# HSPA4, Heat shock 70 kDa protein 4 in Gallus gallus

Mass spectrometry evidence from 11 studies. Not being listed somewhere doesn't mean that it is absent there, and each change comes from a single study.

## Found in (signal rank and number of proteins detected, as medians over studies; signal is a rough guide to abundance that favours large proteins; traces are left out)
  bursa of Fabricius (Gallus gallus with Reticuloendotheliosis virus)  rank 75 of 5600 (1 study)
  midbrain  rank 280 of 5800 (1 study)
  brain  rank 430 of 6300 (1 study)
  embryonic fibroblasts  rank 360 of 2300 (1 study)
  DT40 cells  rank 550 of 5100 (2 studies, 450 to 640)
  chondrogenic micromass culture  rank 670 of 5900 (1 study)
  breast muscle  rank 400 of 1300 (1 study)
  skeletal muscle  rank 470 of 1000 (1 study)
  liver  rank 1100 of 3300 (2 studies, 770 to 1300)

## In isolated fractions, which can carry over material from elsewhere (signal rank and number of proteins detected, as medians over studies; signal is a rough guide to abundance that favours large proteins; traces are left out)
  pectoralis major muscle, sarcoplasmic reticulum  rank 330 of 1700 (1 study)
  DT40 cells, chromatin  rank 910 of 4200 (1 study)

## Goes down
  chondrogenic micromass cultures from chicken embryonic limb bud chondroprogenitor cells; day 15 vs day 1 of chondrogenic culture: 2-fold (n=3)